**Nicotinamide N-oxide**

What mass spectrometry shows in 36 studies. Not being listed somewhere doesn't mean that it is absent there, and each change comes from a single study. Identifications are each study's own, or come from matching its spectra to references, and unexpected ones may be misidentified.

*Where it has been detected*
* blood serum (Mus musculus) — 7 studies
* blood plasma (Mus musculus) — 4 studies
* urine (Homo sapiens) — 3 studies
* skeletal muscle (Bos taurus) — 2 studies
* blood plasma (Homo sapiens) — 2 studies
* liver (Mus musculus) — 2 studies
* blood serum (Canis lupus familiaris) — 1 study
* breast milk (Homo sapiens) — 1 study
* amniotic fluid (Homo sapiens) — 1 study
* feces (Homo sapiens) — 1 study
* blood serum (Homo sapiens) — 1 study
* red blood cells (Homo sapiens) — 1 study
* red blood cells (Homo sapiens with Babesia divergens) — 1 study
* feces (Mus musculus) — 1 study
* blood plasma (Mus musculus with Plasmodium chabaudi) — 1 study
* cecum (Mus musculus with Escherichia coli) — 1 study
* heart (Mus musculus) — 1 study
* cecal contents (Mus musculus) — 1 study
* colon mucosa (Mus musculus) — 1 study
* stomach contents (Mus musculus) — 1 study
* proximal small intestine contents (Mus musculus) — 1 study
* mid small intestine contents (Mus musculus) — 1 study
* kidney (Mus musculus) — 1 study
* bronchoalveolar lavage fluid (Mus musculus) — 1 study
* gastrocnemius muscle (Mus musculus) — 1 study
* blood plasma (Rattus norvegicus) — 1 study
* H9c2 cells (Rattus norvegicus) — 1 study
* flag leaf (Triticum aestivum) — 1 study
* stromatolite mat (microbial community) — 1 study

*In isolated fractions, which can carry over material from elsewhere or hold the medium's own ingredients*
* breast milk, fat fraction (Homo sapiens) — 1 study
* breast milk, skim fraction (Homo sapiens) — 1 study
* erythrocyte culture medium, culture medium (Homo sapiens) — 1 study
* erythrocyte culture medium, culture medium (Homo sapiens with Babesia divergens) — 1 study

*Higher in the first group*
* luminal contents of the cecum of C57BL/6 mice; amoxicillin vs vehicle: 9.9-fold (n=6)
* luminal contents of the colon of C57BL/6 mice; amoxicillin vs vehicle: 9.5-fold (n=5)
* luminal contents of the distal small intestine of C57BL/6 mice; amoxicillin vs vehicle: 32-fold (n=6)
* luminal contents of the mid small intestine of C57BL/6 mice; amoxicillin vs vehicle: 9.5-fold (n=6)

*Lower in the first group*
* EDTA blood plasma of 10-month-old male db/db mice vs EDTA blood plasma of 10-month-old male db/m mice; db/db diabetic vs db/m control, both at night (ZT17): 2.7-fold (n=3)
* plasma of female NZO/HILtJ mice; Plasmodium chabaudi infection vs uninfected: 1.7-fold (n=10)
* serum of C57BL/6J mice bearing orthotopic PDAC tumors; metronidazole vs untreated: 2.5-fold (n=5)
* serum of male C57BL/6 STAM-model mice at 4 weeks of age; STZ plus high-fat diet (STAM) vs control at 4 weeks of age: 3-fold (n=5)
* serum of male C57BL/6 STAM-model mice at 7 weeks of age; STZ plus high-fat diet (STAM) vs control at 7 weeks of age: 3.8-fold (n=5)
* kidney of adult mice; cecal ligation and puncture sepsis (24 h) vs sham, both given 12C-serine: 56-fold (n=4)